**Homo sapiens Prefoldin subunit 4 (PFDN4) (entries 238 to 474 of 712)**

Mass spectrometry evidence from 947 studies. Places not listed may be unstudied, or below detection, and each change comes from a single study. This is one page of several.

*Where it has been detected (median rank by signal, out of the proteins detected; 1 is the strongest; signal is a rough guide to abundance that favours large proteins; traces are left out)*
- mesenchymal stem cells: #2100 of 6300 (3 studies, 1700 to 2400)
- mesangial cells: #2200 of 6800 (1 study)
- LGG275 astrocytoma cells: #2000 of 5300 (1 study)
- SK-N-SH cells (Homo sapiens with Japanese encephalitis virus): #1500 of 3200 (1 study)
- A549 cells: #2200 of 6500 (22 studies, middle half 1600 to 2900)
- glioblastoma stem cells: #1600 of 3400 (1 study)
- adipose-derived stem cells: #1500 of 3100 (1 study)
- MOLM-13 cells: #2400 of 7600 (2 studies, 1800 to 3000)
- MCF10A cells: #2200 of 6800 (6 studies, 1200 to 4900)
- BE(2)-C cells: #2000 of 5400 (2 studies, 1100 to 2900)
- keratinocytes: #1800 of 4200 (5 studies, 920 to 2200)
- UM-UC-3 cells: #1800 of 4100 (2 studies, 1500 to 2000)
- 786-O cells: #1200 of 1900 (2 studies, 1100 to 1200)
- A549 cells (Homo sapiens with Influenza A virus): #2300 of 7100 (4 studies, 1900 to 2600)
- MDA-MB-231 cells: #1800 of 4200 (33 studies, middle half 1200 to 2600)
- pancreatic cancer cells: #2300 of 7000 (2 studies, 1600 to 3100)
- monocytes: #1600 of 3400 (2 studies, 1300 to 1900)
- SK-OV-3 cells: #1600 of 3400 (4 studies, 1000 to 1900)
- UT-7 cells: #2100 of 5900 (1 study)
- amygdala: #1100 of 1700 (1 study)
- 1BR3-hTERT cells: #2400 of 7400 (1 study)
- Patu-T cells: #1500 of 2800 (1 study)
- Caki-2 cells: #1600 of 3300 (1 study)
- stem cell-derived cardiomyocyte aggregates: #1700 of 4000 (1 study)
- RC-K8 cells: #2500 of 7800 (1 study)
- urothelial tumoroids: #1700 of 3800 (1 study)
- right ventricle myocardium: #1400 of 2600 (1 study)
- SUIT-2 cells: #1300 of 2300 (2 studies, 1100 to 1600)
- epidermis of skin equivalent: #1700 of 3700 (1 study)
- DLD-1 cells: #1900 of 4600 (7 studies, 1200 to 3500)
- CCRF-CEM cells: #1700 of 3600 (1 study)
- HMC3 cells: #2500 of 8100 (2 studies, 2300 to 2800)
- enteroids: #2200 of 6300 (1 study)
- stem cell-derived cerebral organoids: #2100 of 5600 (1 study)
- tonsil: #1700 of 3600 (2 studies, 1300 to 2000)
- RPTEC/TERT1 cells: #1800 of 4000 (1 study)
- colon organoids: #2400 of 7500 (1 study)
- right atrial appendage: #1800 of 3900 (1 study)
- glioblastoma primary cells: #1600 of 3200 (1 study)
- patient-derived glioblastoma cells: #1800 of 4100 (1 study)
- Huh7 cells (Homo sapiens with Severe acute respiratory syndrome coronavirus 2): #2200 of 5900 (2 studies, 1400 to 3000)
- BxPC-3 cells: #1700 of 3400 (2 studies, 1600 to 1700)
- induced pluripotent stem cells: #2400 of 7000 (12 studies, middle half 1600 to 3000)
- THP-1 cells (Homo sapiens with Mycobacterium marinum): #1600 of 3100 (1 study)
- stratum corneum: #1700 of 3500 (1 study)
- VCaP cells: #2300 of 6300 (2 studies, 2000 to 2500)
- LS174T cells: #1700 of 3500 (1 study)
- SCaBER cells: #2100 of 5400 (1 study)
- SK-N-SH cells (Homo sapiens with West Nile virus): #1600 of 3200 (1 study)
- frontal cortex: #1900 of 4100 (3 studies, 810 to 2300)
- coronary artery smooth muscle cells: #1700 of 3600 (2 studies, 1500 to 2000)
- TEX cells: #2400 of 6800 (1 study)
- PL-21 cells: #2200 of 5700 (1 study)
- GAMG cells: #2400 of 7000 (2 studies, 1600 to 3300)
- pancreatic duct-like organoids: #2100 of 5200 (2 studies, 2000 to 2100)
- HBEC3-KT cells: #2000 of 4600 (1 study)
- lung microvascular endothelial cells: #2000 of 4600 (1 study)
- NB4 cells: #2300 of 6000 (1 study)
- urinary bladder: #2000 of 4600 (1 study)
- colorectal cancer organoids: #2300 of 6300 (2 studies, 1200 to 3500)
- HPB-ALL cells: #1700 of 3200 (1 study)
- A549 cells (Homo sapiens with Human adenovirus C serotype 5): #2200 of 5600 (1 study)
- intestine: #1400 of 2200 (1 study)
- glioma stem cells: #2700 of 8500 (2 studies, 1200 to 4300)
- HaCaT cells: #2300 of 5800 (5 studies, 670 to 2900)
- LOUCY cells: #1800 of 3600 (1 study)
- femoral artery: #1800 of 3600 (1 study)
- skin fibroblasts: #2000 of 4500 (6 studies, 1200 to 4100)
- KBM-7 cells: #2600 of 7500 (1 study)
- high-grade glioma: #2000 of 4600 (1 study)
- jejunal enteroids: #2500 of 6700 (1 study)
- PL45 cells: #1500 of 2500 (1 study)
- T24 cells: #2000 of 4400 (4 studies, 660 to 2300)
- mature monocyte-derived dendritic cells (Homo sapiens with human herpesvirus 1): #1800 of 3800 (1 study)
- glioblastoma cells: #2600 of 7200 (3 studies, 2200 to 3000)
- vertebra: #2300 of 5700 (1 study)
- iPS cells: #2000 of 4300 (3 studies, 1900 to 2900)
- SK-N-SH cells: #1800 of 3300 (1 study)
- Huh7 cells (Homo sapiens with SARS coronavirus): #2400 of 6500 (1 study)
- cardiac microtissue: #1800 of 3300 (1 study)
- PLB-985 cells: #2300 of 5900 (1 study)
- SaOS-2 cells: #2600 of 7000 (1 study)
- SET-2 cells: #2400 of 5900 (1 study)
- A431 cells: #2700 of 7900 (3 studies, 470 to 5000)
- H4 cells: #2200 of 5100 (1 study)
- PEER cells: #1800 of 3400 (1 study)
- heart: #1800 of 3500 (4 studies, 1200 to 2800)
- skull: #2000 of 4200 (2 studies, 1700 to 2300)
- frontal lobe: #1700 of 2900 (1 study)
- Capan-2 cells: #1900 of 3600 (2 studies, 1300 to 2400)
- HSB-2 cells: #1800 of 3300 (1 study)
- H4 neuroglioma cells: #1800 of 3500 (1 study)
- hippocampus: #2000 of 4100 (2 studies, 1900 to 2100)
- NCI-H2030 cells: #2300 of 5600 (2 studies, 2000 to 2600)
- head and neck squamous cell carcinoma tumor: #3000 of 9200 (1 study)
- P12-ICHIKAWA cells: #1800 of 3300 (1 study)
- mature monocyte-derived dendritic cells: #1900 of 3800 (1 study)
- SKOV3-IP1 cells: #2500 of 6300 (1 study)
- ME-1 cells: #2400 of 5800 (1 study)
- SKM-1 cells: #2400 of 6000 (1 study)
- cancer cell lines: #2600 of 6900 (2 studies, 2500 to 2800)
- skeletal muscle: #1700 of 2900 (4 studies, 110 to 1800)
- MRC-5 cells (Homo sapiens with Simian adenovirus Y25 with Severe acute respiratory syndrome coronavirus 2): #2400 of 5900 (1 study)
- ACHN cells: #1900 of 3400 (1 study)
- MEL202 R625G-DEG cells: #2800 of 7900 (1 study)
- HPDE cells: #1600 of 2500 (1 study)
- valve interstitial cells: #2800 of 7600 (1 study)
- olfactory neuroepithelial cells: #1700 of 2900 (1 study)
- meibomian gland carcinoma cells: #2000 of 3800 (1 study)
- peripheral blood mononuclear cells: #2500 of 6100 (4 studies, 1300 to 3900)
- cultured adipocytes: #2500 of 6000 (1 study)
- IMR-32 cells: #1800 of 3200 (1 study)
- iPSC-derived neural cells: #2900 of 8300 (1 study)
- A549 cells (Homo sapiens with Severe acute respiratory syndrome coronavirus 2): #2500 of 6000 (2 studies, 1100 to 3900)
- 22Rv1 cells: #2300 of 5100 (8 studies, middle half 1900 to 2400)
- OCI-AML5 cells: #2500 of 5900 (1 study)
- thymus: #1800 of 3100 (1 study)
- middle temporal gyrus: #1800 of 3200 (1 study)
- CD34+ hematopoietic stem/progenitor cells: #2700 of 7000 (1 study)
- premotor cortex: #2000 of 3700 (1 study)
- dermal microvascular endothelial cells: #2700 of 6700 (2 studies, 1600 to 3700)
- MDA-MB-468 cells: #2400 of 5400 (4 studies, 1800 to 4400)
- platelets: #2000 of 3800 (2 studies, 1800 to 2200)
- Caco-2 cells (Homo sapiens with Severe acute respiratory syndrome coronavirus 2): #2300 of 5100 (4 studies, 1100 to 2800)
- skin: #2000 of 3600 (6 studies, 1600 to 2300)
- A549-ACE2 cells (Homo sapiens with Severe acute respiratory syndrome coronavirus 2): #2400 of 5400 (2 studies, 2000 to 2800)
- gastric cancer cell lines: #2800 of 7500 (1 study)
- RKO cells: #2800 of 7000 (5 studies, 790 to 4800)
- HPNE cells: #2300 of 4900 (1 study)
- low-density neutrophils: #1900 of 3200 (1 study)
- 293T cells: #2900 of 7600 (1 study)
- A549-ACE2 cells: #2400 of 5400 (2 studies, 2000 to 2900)
- MV4-11 cells: #2600 of 6300 (6 studies, 1300 to 4700)
- hepatocytes: #2100 of 3900 (2 studies, 2000 to 2100)
- MOLT-16 cells: #1900 of 3400 (1 study)
- OE19 cells: #1900 of 3200 (1 study)
- Caco-2 cells: #2500 of 5700 (4 studies, 1500 to 2700)
- cervical squamous cell carcinoma cells: #2600 of 6300 (1 study)
- KARPAS-45 cells: #1900 of 3400 (1 study)
- heart left ventricle: #2300 of 4900 (2 studies, 1100 to 3500)
- blood platelets: #2000 of 3700 (2 studies, 1500 to 2600)
- Mono-Mac-6 cells: #2600 of 6000 (1 study)
- sensorimotor cortex: #1900 of 3200 (1 study)
- 293T cells (Homo sapiens with Severe acute respiratory syndrome coronavirus 2): #2900 of 7600 (1 study)
- MRC-5 cells: #2300 of 4700 (2 studies)
- MIA PaCa-2 cells: #2400 of 5200 (9 studies, middle half 2000 to 2800)
- infrarenal aorta: #1600 of 2300 (1 study)
- bone marrow plasma cells: #2100 of 3900 (1 study)
- HT-1080 cells: #2800 of 6600 (4 studies, 580 to 5800)
- Calu-3 cells: #2900 of 7400 (2 studies, 1800 to 4100)
- ERα-CALUX cells: #2300 of 4700 (1 study)
- AML cells: #2600 of 5800 (4 studies, 1400 to 3200)
- OVCAR-8 cells: #2700 of 6300 (2 studies, 1200 to 4200)
- circulating osteoprogenitor cells: #1800 of 2900 (1 study)
- U937 cells: #2500 of 5400 (6 studies, 1300 to 3200)
- interventricular septum: #2500 of 5400 (1 study)
- tear fluid: #1900 of 3100 (2 studies, 1800 to 2000)
- NCI-H660 cells: #3300 of 9500 (1 study)
- SIG-M5 cells: #2600 of 5800 (1 study)
- white matter: #2100 of 3600 (3 studies, 920 to 2400)
- brown adipocytes: #1900 of 3100 (1 study)
- breast tumor: #2300 of 4500 (4 studies, 1600 to 3800)
- GP2d cells: #2700 of 6200 (1 study)
- SW1463 cells: #3200 of 8600 (1 study)
- N/TERT keratinocytes: #2400 of 4700 (1 study)
- skeletal muscle myotubes: #2000 of 3400 (2 studies, 1900 to 2200)
- SGBS preadipocytes: #1800 of 2600 (1 study)
- BT-549 cells: #3000 of 7200 (2 studies, 2200 to 3700)
- AsPC-1 cells: #2500 of 5300 (2 studies, 2300 to 2800)
- iPSC-derived podocytes: #2000 of 3400 (1 study)
- hESC-derived organoids: #3000 of 7200 (1 study)
- synovial fibroblasts: #2200 of 4100 (2 studies, 1100 to 3400)
- T-ALL cells: #3000 of 7500 (1 study)
- ovarian clear cell carcinoma cells: #2700 of 6100 (1 study)
- tumor: #2800 of 6200 (1 study)
- choroid plexus organoids: #2800 of 6300 (1 study)
- pancreatic neuroendocrine neoplasm: #2900 of 7000 (1 study)
- hepatic stellate cells: #2800 of 6400 (1 study)
- ALL-SIL cells: #2000 of 3300 (1 study)
- SK-N-BE(2) cells (Homo sapiens with Human alphaherpesvirus 3): #2600 of 5600 (1 study)
- RERF-LC-KJ cells: #2000 of 3300 (1 study)
- hepatic progenitor cells: #2100 of 3400 (1 study)
- exocrine pancreas: #2700 of 5800 (2 studies, 2100 to 3300)
- OVCAR-3 cells: #3000 of 7300 (3 studies, 540 to 4300)
- HPAF-II cells: #1900 of 2700 (3 studies, 930 to 1900)
- HaCaT cells (Homo sapiens with Human alphaherpesvirus 1): #2700 of 5800 (1 study)
- blood neutrophils: #2300 of 4000 (7 studies, 630 to 3400)
- hepatocyte-like cells: #2100 of 3300 (1 study)
- TIG-3 cells: #2900 of 6700 (1 study)
- prostate cancer cells: #3300 of 8400 (2 studies, 2800 to 3800)
- AGS cells: #2600 of 5300 (3 studies, 1700 to 2900)
- CHLA-266 cells: #1900 of 2700 (1 study)
- A549 cells (Homo sapiens with Influenza B virus): #2700 of 5300 (1 study)
- KG-1a cells: #2800 of 6000 (1 study)
- kidney tubular epithelial cells: #3500 of 9200 (1 study)
- breast: #3000 of 6600 (2 studies, 2900 to 3000)
- pancreatic islets: #2600 of 5200 (2 studies, 2000 to 3300)
- activated CD4+ T cells: #2100 of 3400 (1 study)
- WaGa cells (Homo sapiens with Merkel cell polyomavirus): #2400 of 4200 (1 study)
- medulloblastoma: #3200 of 7700 (2 studies, 2200 to 4300)
- right atrium: #2700 of 5200 (2 studies, 2600 to 2700)
- pancreatic ductal adenocarcinoma xenograft (Homo sapiens with Mus musculus): #2000 of 2800 (1 study)
- Calu-3 cells (Homo sapiens with Severe acute respiratory syndrome coronavirus 2): #3200 of 7400 (3 studies, 1900 to 3400)
- PNT1A cells: #2700 of 5300 (1 study)
- jejunal mucosa: #3000 of 6400 (1 study)
- chronic lymphocytic leukemia cells: #2400 of 4000 (2 studies, 2200 to 2500)
- macrophages: #2300 of 3900 (1 study)
- HFF-1 cells: #2700 of 5400 (3 studies, 2200 to 3000)
- induced regulatory T cells: #2200 of 3500 (1 study)
- fibroblasts: #2500 of 4700 (2 studies, 2400 to 2700)
- A673 cells: #2900 of 5900 (2 studies, 2800 to 2900)
- embryonic stem cells: #3400 of 8100 (4 studies, 2200 to 5100)
- monocyte-derived macrophages: #2800 of 5800 (5 studies, 1200 to 3200)
- temporal cortex: #2700 of 5300 (1 study)
- left atrium: #2700 of 5300 (1 study)
- MM6 cells: #2900 of 5900 (1 study)
- HEL92.1.7 cells: #2900 of 5800 (1 study)
- HPAC cells: #2400 of 4100 (2 studies, 1300 to 3500)
- bone marrow mesenchymal stromal cells: #2600 of 4800 (2 studies, 2000 to 3300)
- SiHa cells (Homo sapiens with Human papillomavirus type 16): #2400 of 3900 (1 study)
- bone marrow stromal stem cells: #2300 of 3700 (1 study)
- pleura: #2800 of 5500 (1 study)
- patient-derived tumoroids: #3100 of 6600 (1 study)
- OE33 cells: #2800 of 5500 (1 study)
- CD4+CCR6+ T cells: #2700 of 5000 (1 study)
- brain: #2700 of 4900 (4 studies, 1100 to 3400)
- colon mucosa: #2700 of 4900 (1 study)
- KG-1 cells: #3000 of 6000 (1 study)
- hepatocyte spheroids: #2300 of 3700 (1 study)
- IMR-90 cells: #3300 of 7500 (1 study)
- RS4;11 cells: #3000 of 5800 (1 study)
- NCI-H1568 cells: #3300 of 7200 (1 study)
- intestinal organoid monolayers (Homo sapiens with microbial community): #3100 of 6300 (1 study)
- peripheral blood AML blasts: #2900 of 5500 (1 study)
- liver metastasis: #3300 of 7000 (1 study)
- SD-1 cells: #3000 of 5700 (1 study)
- EOL-1 cells: #3000 of 5900 (1 study)